Arabidopsis thaliana At1g33590, Leucine-rich repeat (LRR) family protein [AT1G33590]

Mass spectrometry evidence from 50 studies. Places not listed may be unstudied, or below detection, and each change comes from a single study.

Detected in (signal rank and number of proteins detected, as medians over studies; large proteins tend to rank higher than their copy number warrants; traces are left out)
- leaf epidermis (Arabidopsis thaliana with Fusarium graminearum): no. 50 of 3600 (1 study)
- leaf epidermis: no. 53 of 3700 (1 study)
- whole plant: no. 480 of 4600 (5 studies, 300 to 2100)
- shoot: no. 430 of 3400 (4 studies, 160 to 910)
- seedling (Arabidopsis thaliana with Actinacidiphila cocklensis): no. 370 of 2400 (1 study)
- seedling (Arabidopsis thaliana with Actinacidiphila bryophytorum): no. 380 of 2400 (1 study)
- seedling: no. 570 of 4100 (14 studies, middle half 410 to 1100)
- leaf: no. 490 of 2300 (14 studies, middle half 270 to 620)
- leaf trichomes: no. 470 of 940 (1 study)
- rosette: no. 700 of 1700 (2 studies, 570 to 830)
- seed: no. 1700 of 7800 (1 study)
- root: no. 1600 of 6600 (3 studies, 1600 to 2300)

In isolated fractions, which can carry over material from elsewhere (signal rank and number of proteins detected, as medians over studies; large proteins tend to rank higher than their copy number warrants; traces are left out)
- leaf apoplast, apoplastic fluid (Arabidopsis thaliana with Albugo candida): no. 11 of 2000 (1 study)
- leaf apoplast, apoplastic fluid (Arabidopsis thaliana with Albugo laibachii): no. 15 of 2000 (1 study)
- rosette, apoplast: no. 13 of 820 (1 study)
- leaf apoplast, apoplastic fluid: no. 19 of 1400 (2 studies, 10 to 28)
- leaf, cell wall: no. 56 of 2300 (1 study)
- leaf, plasmodesmata: no. 22 of 150 (1 study)
- cultured cells, clathrin-coated vesicles: no. 540 of 3400 (1 study)

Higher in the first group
- dry seeds of Arabidopsis thaliana; YFP-AFP2 overexpression vs dwa1 dwa2 double mutant, both in dwa1 dwa2 background: 4.2× (n=3)
- leaves of Arabidopsis thaliana plants; hypk-1 mutant vs wild type: 1.7× (n=3)
- leaves of Arabidopsis thaliana plants; hypk-3 mutant vs wild type: 1.8× (n=3)
- leaves of Arabidopsis thaliana; amiNAA10 knockdown vs wild type: 1.8× (n=3)
- whole seedlings of Arabidopsis thaliana Col-0 grown 3 days in the dark; 24 h white light vs 0 h (etiolated): 1.9× (n=3)
- whole seedlings of Arabidopsis thaliana Col-0 grown 3 days in the dark; 48 h white light vs 0 h (etiolated): 2.5× (n=3)
- whole seedlings of Arabidopsis thaliana Col-0 grown 3 days in the dark; 72 h white light vs 0 h (etiolated): 2.4× (n=3)
- whole seedlings of Arabidopsis thaliana Col-0 grown 3 days in the dark; 96 h white light vs 0 h (etiolated): 2.4× (n=3)
- 3-day-old Arabidopsis thaliana seedlings; bpg2-2 mutant vs wild type: 1.7× (n=3)
- 3-day-old Arabidopsis thaliana seedlings; heterozygous uS10c deletion vs wild type: 2.1× (n=3)
- 3-day-old Arabidopsis thaliana seedlings; bpg2 mutant with heterozygous uS10c deletion vs wild type: 2.2× (n=3)
- 6-day-old Arabidopsis thaliana Col-0 seedlings; lincomycin vs untreated, in Col-0: 1.6× (n=3)
- 6-day-old Arabidopsis thaliana gun1-102 mutant seedlings; lincomycin vs untreated, in gun1-102 mutant: 2.2× (n=3)

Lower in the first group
- seedlings of Arabidopsis thaliana Col-0; 150 mM NaCl for 2 days vs untreated, in Col-0: 2× (n=3)
- Arabidopsis thaliana Col-0 plants; nitrogen starvation vs control with nitrogen: 7× (n=4)
- Arabidopsis thaliana plants; nitrogen starvation vs control with nitrogen, in atg5 knockout: 12× (n=4)
- Arabidopsis thaliana plants; nitrogen starvation vs control with nitrogen, in atg7 knockout: 8.6× (n=4)
- Arabidopsis thaliana plants; nitrogen starvation vs control with nitrogen, in atg8 nine-gene mutant: 7.6× (n=4)

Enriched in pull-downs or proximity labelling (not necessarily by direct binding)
- AtGRP7 RNA-bait pull-downs from nuclear protein extract of Arabidopsis thaliana seedlings vs empty-bead pull-downs from nuclear protein extract of Arabidopsis thaliana seedlings; AtGRP7 RNA bait pull-down vs empty beads: 12× (n=4)

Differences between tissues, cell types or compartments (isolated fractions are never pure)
- Arabidopsis thaliana; purified trichomes vs trichome-depleted leaf: 2.9× lower (n=4)